rpoC (DNA-directed RNA polymerase subunit beta') in Bacteroides thetaiotaomicron

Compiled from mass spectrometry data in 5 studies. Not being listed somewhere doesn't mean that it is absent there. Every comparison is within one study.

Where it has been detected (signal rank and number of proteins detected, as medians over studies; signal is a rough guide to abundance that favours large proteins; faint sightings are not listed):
cultured cells [rank 130 of 1900 (4 studies, 30 to 170)]
cultured cells (Bacteroides thetaiotaomicron with Agathobacter rectalis) [rank 210 of 2000 (1 study)]

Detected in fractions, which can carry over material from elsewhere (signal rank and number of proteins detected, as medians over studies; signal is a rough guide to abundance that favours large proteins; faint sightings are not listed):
cultured cells, membranes [rank 230 of 3200 (1 study)]

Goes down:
egg-white protein vs glucose as sole carbon source, in Bacteroides thetaiotaomicron VPI-5482 cultures in minimal medium: 1.8-fold (n=3)
mucin vs glucose as sole carbon source, in Bacteroides thetaiotaomicron VPI-5482 cultures in minimal medium: 1.5-fold (n=3)
egg-white protein vs yeast protein as sole carbon source, in Bacteroides thetaiotaomicron VPI-5482 cultures in minimal medium: 1.5-fold (n=4)